Rattus norvegicus Commd1, COMM domain-containing protein 1

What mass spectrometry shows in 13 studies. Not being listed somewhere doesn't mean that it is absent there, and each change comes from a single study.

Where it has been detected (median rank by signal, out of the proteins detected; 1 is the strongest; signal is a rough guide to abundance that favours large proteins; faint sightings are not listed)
- frontal cortex; #2600 of 4800 (1 study)
- cardiomyocytes; #2600 of 4000 (1 study)
- neurointermediate lobe of pituitary; #3600 of 7400 (2 studies)
- PC12 cells; #2700 of 3900 (1 study)
- NR8383 cells; #3600 of 6000 (1 study)
- right ventricle; #3400 of 5300 (1 study)
- left ventricle; #3600 of 5400 (1 study)
- left atrium; #3700 of 5600 (1 study)
- hippocampus; #4700 of 8000 (3 studies, 3900 to 5000)
- cultured neuronal cells; #4300 of 6300 (1 study)
- INS-1E cells; #6200 of 10000 (1 study)

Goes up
- membrane-enriched fraction of rat L6 myoblast cell line differentiated into myotubes | 3 days of differentiation vs undifferentiated myoblasts | 1.6x (n=3)
- membrane-enriched fraction of rat L6 myoblast cell line differentiated into myotubes | 7-day myotubes vs undifferentiated myoblasts | 1.9x (n=3)